Proteins crosslinked to the 5' external transcribed spacer of 45S pre-rRNA in human HCT116 cells (TREX)

The 5' external transcribed spacer (5'ETS) lies at the start of the 45S pre-rRNA. It is the site where the small-subunit processome, which includes U3 snoRNA-associated UTP proteins, assembles to begin rRNA processing. HCT116 cells were UV-C crosslinked, and RNA–protein adducts were purified and annealed to antisense DNA oligonucleotides covering the 5'ETS. RNase H was then added to release the proteins bound to this region, with mock-digested samples as controls.

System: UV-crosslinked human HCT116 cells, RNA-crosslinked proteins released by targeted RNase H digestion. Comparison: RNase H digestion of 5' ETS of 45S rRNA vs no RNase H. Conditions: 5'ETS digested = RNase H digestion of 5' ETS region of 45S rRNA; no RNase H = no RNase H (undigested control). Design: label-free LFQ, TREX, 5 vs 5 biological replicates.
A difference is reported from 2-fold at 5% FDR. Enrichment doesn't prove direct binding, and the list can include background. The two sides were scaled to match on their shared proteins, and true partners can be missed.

Of 941 proteins compared, 21 were enriched.

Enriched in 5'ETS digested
Serine/arginine-rich splicing factor 8 (SRSF8) [Q9BRL6]: 7.9x, 5/5 agree, q=2e-06; Serine/arginine-rich splicing factor 5 (SRSF5) [Q13243]: 6.3x, 5/5 agree, q=0.0002; Serine/arginine-rich splicing factor 10 (SRSF10) [O75494]: 4.4x, 5/5 agree, q=6e-05; WD repeat-containing protein 75 (WDR75) [Q8IWA0]: 4.1x, 5/5 agree, q=3e-06; U3 small nucleolar RNA-associated protein 15 homolog (UTP15) [Q8TED0]: 3.4x, 5/5 agree, q=6e-05; WD repeat-containing protein 46 (WDR46) [O15213]: 3.3x, 5/5 agree, q=3e-05; Hepatoma-derived growth factor-related protein 2 (HDGFL2) [Q7Z4V5]: 2.8x, 5/5 agree, q=0.001; U3 small nucleolar RNA-associated protein 14 homolog A (UTP14A) [Q9BVJ6]: 2.6x, 5/5 agree, q=3e-05; Nucleolar and coiled-body phosphoprotein 1 (NOLC1) [Q14978]: 2.5x, 5/5 agree, q=6e-05; Arginine/serine-rich coiled-coil protein 2 (RSRC2) [Q7L4I2]: 2.5x, 5/5 agree, q=0.001; DDB1- and CUL4-associated factor 13 (DCAF13) [Q9NV06]: 2.4x, 5/5 agree, q=0.002; Arginine and glutamate-rich protein 1 (ARGLU1) [Q9NWB6]: 2.4x, 5/5 agree, q=0.003; Serine/arginine-rich splicing factor 9 (SRSF9) [Q13242]: 2.2x, 5/5 agree, q=6e-05; Large ribosomal subunit protein uL23 (RPL23A) [P62750]: 2.1x, 5/5 agree, q=0.02.
Zinc finger CCCH domain-containing protein 18 (ZC3H18) [Q86VM9]: 2.1x, 5/5 agree, q=0.005; Protein SCAF11 (SCAF11) [Q99590]: 2.1x, 4/4 agree, q=0.03; Ribosomal L1 domain-containing protein 1 (RSL1D1) [O76021]: 2.1x, 5/5 agree, q=3e-05; Small ribosomal subunit protein uS4 (RPS9) [P46781]: 2.1x, 5/5 agree, q=0.02; Small ribosomal subunit protein eS12 (RPS12) [P25398]: 2x, 4/4 agree, q=0.03.

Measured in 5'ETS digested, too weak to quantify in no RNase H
Cold-inducible RNA-binding protein (CIRBP) [Q14011]: 4/5 replicates; Protein LTV1 homolog (LTV1) [Q96GA3]: 4/5 replicates.

Early processing factors belonging to the small-subunit processome are prominent among the enriched proteins: WDR75, UTP15, WDR46, UTP14A and DCAF13, with LTV1 and RSL1D1 also released. SR splicing factors (SRSF8, SRSF5, SRSF10, SRSF9) are strongly enriched as well. These proteins also recur when other rRNA regions are digested, so their link to the 5'ETS is less certain.